# Yersinia pestis Glucosamine-6-phosphate deaminase (nagB) [Q8ZDE1]

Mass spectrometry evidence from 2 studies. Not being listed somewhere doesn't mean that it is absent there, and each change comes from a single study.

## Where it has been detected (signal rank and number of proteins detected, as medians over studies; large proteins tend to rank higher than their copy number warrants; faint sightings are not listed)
cultured cells; #480 of 1600 (1 study)

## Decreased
Yersinia pestis KIM10+ grown in LB broth at 21 °C to mid-exponential phase | hdfR deletion vs wild type, grown at 21 °C | 1.7× (n=5)
Yersinia pestis KIM10+ grown in LB broth at 37 °C to mid-exponential phase | hdfR deletion vs wild type, grown at 37 °C | 2× (n=5)